== Mus musculus Protein LLP homolog (Llph) ==

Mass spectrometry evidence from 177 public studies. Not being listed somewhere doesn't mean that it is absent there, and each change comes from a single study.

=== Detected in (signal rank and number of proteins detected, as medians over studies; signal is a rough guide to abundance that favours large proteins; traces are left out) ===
• CGR8 cells: rank 680 of 6000 (1 study)
• pluripotent stem cells: rank 1300 of 7000 (1 study)
• IMG microglial cells: rank 1500 of 7700 (2 studies, 1100 to 2000)
• small cell lung cancer cells: rank 1400 of 5700 (1 study)
• CD8+ T cells: rank 1700 of 6600 (13 studies, middle half 1400 to 2600)
• Pfa1 cells: rank 1400 of 4100 (1 study)
• BMA3.1A7 cells: rank 1700 of 5500 (1 study)
• neuroblastoma tumor: rank 2200 of 8200 (2 studies, 1900 to 2500)
• activated CD4+ T cells: rank 1700 of 4800 (1 study)
• E0771 cells: rank 1900 of 6000 (1 study)
• BV-2 cells: rank 2000 of 6200 (3 studies, 1300 to 2800)
• naive CD8+ T cells: rank 1700 of 4300 (1 study)
• hematopoietic progenitor cells: rank 2100 of 6600 (1 study)
• Neuro-2a cells: rank 2200 of 6900 (3 studies, 2100 to 3500)
• preCFU-E bone marrow progenitors: rank 1800 of 4400 (1 study)
• Th17 cells: rank 2100 of 6000 (1 study)
• Th2 cells: rank 2300 of 7200 (1 study)
• embryonic stem cells: rank 2000 of 4900 (22 studies, middle half 1500 to 2400)
• pre-B cells: rank 1500 of 3000 (2 studies, 1000 to 2100)
• naive CD4+ T cells: rank 1700 of 3500 (2 studies, 1600 to 1800)
• immortalized bone marrow-derived macrophages: rank 1900 of 4300 (4 studies, 1400 to 2500)
• natural killer cells: rank 2000 of 4600 (2 studies, 1600 to 2400)
• somites: rank 2600 of 7500 (1 study)
• gastruloids: rank 2200 of 5000 (1 study)
• retinal progenitor cells: rank 2100 of 4700 (1 study)
• J774A.1 cells: rank 2400 of 5900 (1 study)
• preMegE bone marrow progenitors: rank 2000 of 4200 (1 study)
• NIH-3T3 cells: rank 2500 of 6200 (4 studies, 1900 to 3200)
• pancreatic cancer cells: rank 2800 of 7100 (1 study)
• peritoneal macrophages: rank 2700 of 6800 (1 study)
• cultured microglia: rank 2800 of 7000 (1 study)
• blood progenitor cells: rank 3000 of 8300 (1 study)
• Hepa 1-6 cells: rank 3000 of 7800 (1 study)
• T cells: rank 2700 of 6100 (3 studies, 2000 to 2700)
• tenocytes: rank 2700 of 6200 (1 study)
• cancer-associated fibroblasts: rank 2600 of 5500 (1 study)
• anterior presomitic mesoderm: rank 3000 of 7500 (1 study)
• ovary: rank 3100 of 7900 (1 study)
• kidney medullary cells: rank 2300 of 4200 (1 study)
• muscle stem cells: rank 2900 of 6900 (1 study)
• spleen: rank 3200 of 8200 (6 studies, 2700 to 5400)
• mammary tumor cells: rank 1800 of 2700 (1 study)
• blastocyst: rank 2300 of 4200 (1 study)
• CD4+ T cells: rank 2800 of 6100 (5 studies, 1500 to 3700)
• primary myoblasts: rank 2600 of 5000 (2 studies, 2500 to 2700)
• glomerulus: rank 3200 of 7400 (2 studies, 1300 to 5000)
• head: rank 2800 of 5800 (1 study)
• marginal zone B cells: rank 2600 of 4900 (1 study)
• splenic marginal zone B cells: rank 2600 of 4900 (1 study)
• posterior presomitic mesoderm: rank 3200 of 7400 (1 study)
• Ba/F3 cells: rank 2800 of 5300 (2 studies, 2600 to 3000)
• mini-oocytes: rank 3000 of 6000 (1 study)
• B cells: rank 2700 of 4700 (2 studies, 2300 to 3000)
• RAW264.7 cells: rank 3000 of 5700 (2 studies, 2700 to 3300)
• embryonic fibroblasts: rank 3200 of 6500 (11 studies, middle half 2200 to 3400)
• lung adenocarcinoma cells: rank 3000 of 5500 (1 study)
• MutuDC cells: rank 3200 of 6400 (1 study)
• spleen B cells: rank 3100 of 5900 (2 studies, 3000 to 3300)
• bone marrow monocytes: rank 2600 of 4100 (1 study)
• cytotoxic T cells: rank 3400 of 6600 (5 studies, 2800 to 4700)
• pancreas: rank 3600 of 7400 (2 studies, 3500 to 3700)
• MIN6 cells: rank 3800 of 8300 (1 study)
• fibroblasts: rank 3400 of 6400 (2 studies, 3200 to 3600)
• colon (Mus musculus with Citrobacter rodentium): rank 2900 of 4700 (1 study)
• hepatocytes: rank 3100 of 5300 (2 studies, 1700 to 4400)
• iKras PDAC cells: rank 3100 of 5100 (1 study)
• spermatogonia: rank 3700 of 7300 (1 study)
• neocortex: rank 3100 of 5100 (1 study)
• splenic red pulp macrophages: rank 3500 of 6400 (1 study)
• cortical neurons: rank 3200 of 4900 (1 study)
• small intestine: rank 3300 of 5200 (1 study)
• cortical neurons (Mus musculus with West Nile virus): rank 3300 of 4800 (1 study)
• spinal cord macrophages: rank 4300 of 8400 (1 study)
• LLC cells: rank 3500 of 5500 (1 study)
• spinal cord stem cell cultures: rank 4200 of 7700 (1 study)
• hepatoma cells: rank 4500 of 8600 (1 study)
• activated splenocytes: rank 3500 of 5000 (1 study)
• lymph node T cells: rank 4100 of 7000 (1 study)
• intestine: rank 4400 of 7800 (2 studies, 4300 to 4600)
• spinal cord neural stem cells: rank 3700 of 5400 (1 study)
• LM3 cells: rank 3800 of 5800 (1 study)
• C2C12 cells: rank 4400 of 7200 (1 study)
• cardiac outflow tract: rank 4100 of 6200 (1 study)
• spermatocytes: rank 4400 of 7000 (1 study)
• kidney: rank 4400 of 6800 (3 studies, 2400 to 5400)
• stomach: rank 4800 of 7700 (1 study)
• round spermatids: rank 4600 of 7000 (1 study)
• liver: rank 4800 of 7400 (7 studies, 3200 to 6000)
• ML-1 cells: rank 4900 of 7000 (1 study)
• bone marrow-derived macrophages: rank 5300 of 7800 (3 studies, 4300 to 5400)

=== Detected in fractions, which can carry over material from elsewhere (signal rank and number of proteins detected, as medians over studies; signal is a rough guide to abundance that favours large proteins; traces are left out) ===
• pluripotent stem cells, chromatin: rank 520 of 5600 (1 study)
• embryonic stem cells, nucleus: rank 690 of 6700 (1 study)
• embryonic stem cells, chromatin: rank 660 of 3500 (4 studies, 360 to 1700)
• C2C12 cells, nucleus: rank 1500 of 5800 (1 study)
• bone marrow, cytoplasm: rank 2300 of 8000 (1 study)

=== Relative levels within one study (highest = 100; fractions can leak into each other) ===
• BV-2 cells 100, cultured microglia 49, microglia 15

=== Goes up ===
• LPS + IL-4 stimulation vs naive [primary B cells from mouse lymph nodes, activated in culture]: 2.7x (n=3)
• LPS and IL-4 (24 h) vs naive [CD19+ B cells sorted from lymph nodes of adult C57BL/6 mice]: 2.3x (n=3)
• anti-IgM + anti-CD40 (40 h) vs naive [B cells purified from lymph nodes of adult C57BL/6 mice]: 1.6x (n=3)
• chronic inflammation vs control, in CD11b-low precursors [Ly6C-high CD11b-low monocytes (homeostatic osteoclast precursors) sorted from bone marrow of mice]: 1.5x (n=4)
• leukemia with homozygous mutant IL7R vs control pro/pre-B cells [sorted CD45-intermediate B220-intermediate IgM-negative pro- and pre-B cell precursors from bone marrow of mice]: 1.9x (n=3)
• CD3/CD28 activation for 48 h vs non-stimulated, empty vector [primary CD4+ T cells from mice transduced with an empty vector]: 1.6x (n=4)
• CYLD-deficient vs wild-type, day 3 of reprogramming [mouse embryonic fibroblasts and early iPSC colonies during reprogramming with Yamanaka factors]: 1.6x (n=3)
• CYLD-deficient vs wild-type, day 4 of reprogramming [mouse embryonic fibroblasts and early iPSC colonies during reprogramming with Yamanaka factors]: 1.5x (n=3)
• Kras G12D induction (doxycycline 24 h) vs uninduced [organic phase (non-RNA-bound) protein fraction (OOPS) of mouse iKras pancreatic ductal adenocarcinoma cells]: 1.6x (n=8)
• LPS (6 h) vs untreated [immortalized mouse macrophages (wild type)]: 2.5x (n=3)
• LPS (6 h) vs untreated, in MARCKS knockout cells [immortalized mouse macrophages with CRISPR MARCKS knockout]: 4.7x (n=3)
• LPS (24 h) vs untreated, in MARCKS knockout cells [immortalized mouse macrophages with CRISPR MARCKS knockout]: 3.2x (n=3)
• Foxn1 overexpression vs GFP control, both in hypoxia [cultured mouse keratinocytes co-cultured with dermal fibroblasts]: 1.9x
• Ndufs4 knockout vs non-targeting control [allograft tumors of mouse melanoma cells grown in C57BL/6 mice]: 1.5x (n=4)
• Pkp2 conditional knockout vs control [right ventricle of mice]: 1.3x (n=5)
• zygotene vs leptotene spermatocytes [sorted male germ cells from mouse testis]: 1.5x (n=3)
• IL-1β and IL-23 (psoriatic) vs IL-7 alone (homeostatic) [in vitro-expanded IL-17-producing γδ T cells from mouse lymph nodes]: 1.7x (n=12)

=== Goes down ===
• methyl beta-cyclodextrin (6 h) vs vehicle [membrane fraction of bone marrow cells from INR leukemic mice cultured ex vivo]: 1.5x (n=3)
• cycloheximide vs none, during 4.5 h anti-CD3 restimulation, wild type [in vitro activated cytotoxic T lymphocytes from mouse, maintained in IL-2]: 2.1x (n=4)
• oxaliplatin (50 uM, 48 h) vs vehicle [cultured dorsal root ganglion explants of adult wild-type mice]: 1.7x (n=4)
• 200 nM halofuginone (5 h) vs untreated, in eIF2α S/S cells [mouse embryonic fibroblasts with wild-type eIF2α (S/S)]: 1.4x (n=2)
• Clpp knockout plus Lonp1 knockdown vs control [immortalized mouse embryonic fibroblasts]: 1.5x (n=3)
• CHIR99021 only (PD0325901 withdrawn) for 3 days vs 2iL [mouse E14Tg2a embryonic stem cells]: 1.5x (n=3)
• Ctu1 knockout vs control, both with 50 nM rapamycin [mouse EPP2 pancreatic cancer cells with doxycycline-induced Cas9]: 2.1x (n=5)
• Elp3 knockout vs control, both with 50 nM rapamycin [mouse EPP2 pancreatic cancer cells with doxycycline-induced Cas9]: 2x (n=5)
• 50 nM rapamycin (40 h) vs DMSO in Ctu1 knockout cells [mouse EPP2 pancreatic cancer cells with doxycycline-induced Cas9]: 1.9x (n=5)
• 50 nM rapamycin (40 h) vs DMSO in Elp3 knockout cells [mouse EPP2 pancreatic cancer cells with doxycycline-induced Cas9]: 2.1x (n=5)
• 48 h vs 0 h [mouse embryonic stem cell-derived gastruloids]: 2.1x (n=3)
• 4 weeks vs 1 week of age [kidney of C57BL/6J mice]: 1.9x (n=10)
• NPLC0393 vs no NPLC0393, both with CCl4 [liver of male C57BL/6 mice]: 1.3x (n=3)
• high-fat diet vs normal chow diet [liver of mice]: 1.5x (n=8)
• Neisseria OMVs (50 µg/mL, 24 h) vs PBS [mouse macrophages in culture]: 2.8x (n=3)
• postnatal day 10 vs day 5 [oocytes isolated from mouse ovaries]: 1.8x (n=6)
• postnatal day 15 vs day 10 [oocytes isolated from mouse ovaries]: 3.2x (n=6)
• cold (5 °C) vs thermoneutral (30 °C), 3 weeks [subcutaneous white adipose tissue of male C57BL/6J mice]: 1.9x (n=5)

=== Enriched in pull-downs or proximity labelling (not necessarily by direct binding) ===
• EU-labelled vs no-EU control, 6 h of NANOG degradation [EU-RNA click-chemistry pull-downs from mouse embryonic stem cells]: quantified only in EU 6 h (n=3)

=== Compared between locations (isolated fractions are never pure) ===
• CD11b-high vs CD11b-low precursors, both from control mice [Mus musculus bone marrow monocytes]: 1.7x lower (n=4)
• kidney vs liver, ZT4 [Mus musculus nuclear extract]: 2.1x higher (n=3)